# ZMO1312 (Parvulin-like PPIase) in Zymomonas mobilis

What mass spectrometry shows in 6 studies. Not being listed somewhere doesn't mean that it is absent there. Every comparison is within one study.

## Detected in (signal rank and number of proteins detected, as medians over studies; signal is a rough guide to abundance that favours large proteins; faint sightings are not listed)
• cultured cells; rank 490 of 1500 (6 studies, 370 to 740)

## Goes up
• cellobiose-adapted growth vs glucose growth [cell pellets of Zymomonas mobilis ZM4 expressing Caulobacter crescentus glycosyl hydrolase GH3]: 1.7-fold (n=3)
• aerobic vs anaerobic growth, rich medium, growth phase [Zymomonas mobilis ZM4 cells grown in rich medium with glucose]: 1.6-fold (n=3)
• aerobic vs anaerobic growth, rich medium, stationary phase [Zymomonas mobilis ZM4 cells grown in rich medium with glucose]: 1.7-fold (n=3)
• minimal vs rich medium, anaerobic, growth phase [Zymomonas mobilis ZM4 cells grown in minimal medium with glucose vs Zymomonas mobilis ZM4 cells grown in rich medium with glucose]: 1.5-fold (n=3)

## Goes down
• cellobiose-adapted growth vs glucose growth [extracellular fraction (culture supernatant) of Zymomonas mobilis ZM4 expressing Caulobacter crescentus glycosyl hydrolase GH3]: 1.6-fold (n=3)
• sucrose-adapted growth vs glucose growth [extracellular fraction (culture supernatant) of Zymomonas mobilis ZM4 expressing Caulobacter crescentus glycosyl hydrolase GH3]: 2.2-fold (n=3)